== Rattus norvegicus Mettl7a – Methyltransferase like 7A ==

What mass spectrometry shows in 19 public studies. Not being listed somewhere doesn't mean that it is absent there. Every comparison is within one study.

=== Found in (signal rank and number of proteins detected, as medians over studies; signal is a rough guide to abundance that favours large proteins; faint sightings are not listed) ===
- colon	rank 490 of 1800 (1 study)
- cochlea	rank 800 of 2000 (1 study)
- PC12 cells	rank 1200 of 3600 (1 study)
- bone marrow mesenchymal stromal cells	rank 1800 of 7300 (1 study)
- heart	rank 1600 of 5700 (2 studies, 1300 to 1900)
- right atrium	rank 1800 of 5700 (1 study)
- left atrium	rank 1900 of 5600 (1 study)
- neurointermediate lobe of pituitary	rank 2200 of 7400 (2 studies, 1900 to 2500)
- right ventricle	rank 2200 of 5300 (1 study)
- heart left ventricle	rank 1800 of 3300 (2 studies, 1700 to 1800)
- left ventricle	rank 2300 of 5400 (1 study)
- brain	rank 2000 of 3300 (1 study)
- R28 cells	rank 2300 of 4200 (1 study)
- frontal cortex	rank 3000 of 4800 (1 study)
- NR8383 cells	rank 3600 of 6000 (1 study)
- primitive heart tube	rank 4100 of 7100 (1 study)
- heart primordium	rank 4300 of 7200 (1 study)

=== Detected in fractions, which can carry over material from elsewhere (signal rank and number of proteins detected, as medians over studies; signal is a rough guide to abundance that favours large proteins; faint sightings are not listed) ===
- L6 myoblasts, membranes	rank 1400 of 6200 (1 study)

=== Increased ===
- angiotumoroid (tumor cells plus microvascular fragments) vs tumor cell spheroid, in angiotumoroids of primary rat breast tumor cells co-cultured with adipose-derived microvascular fragments in low-attachment culture vs spheroids of primary rat breast tumor cells grown in low-attachment culture: 2-fold (n=4)
- spontaneously hypertensive vs Wistar Kyoto rats, both 30 weeks old, in frontal cortex of 30-week-old rats: 1.6-fold (n=4)
- spontaneously hypertensive vs Wistar Kyoto rats, both 40 weeks old, in frontal cortex of 40-week-old rats: 1.5-fold (n=4)
- Tbx18 transduction vs GFP transduction, in neonatal rat ventricular myocytes in culture: 1.5-fold (n=5)

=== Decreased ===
- angiotumoroid (tumor cells plus microvascular fragments) vs microvascular fragment spheroid, in angiotumoroids of primary rat breast tumor cells co-cultured with adipose-derived microvascular fragments in low-attachment culture vs spheroids of rat adipose-derived microvascular fragments grown in low-attachment culture: 2.3-fold (n=4)
- 3 days of differentiation vs undifferentiated myoblasts, in membrane-enriched fraction of rat L6 myoblast cell line differentiated into myotubes: 1.4-fold (n=3)
- 7-day myotubes vs undifferentiated myoblasts, in membrane-enriched fraction of rat L6 myoblast cell line differentiated into myotubes: 1.4-fold (n=3)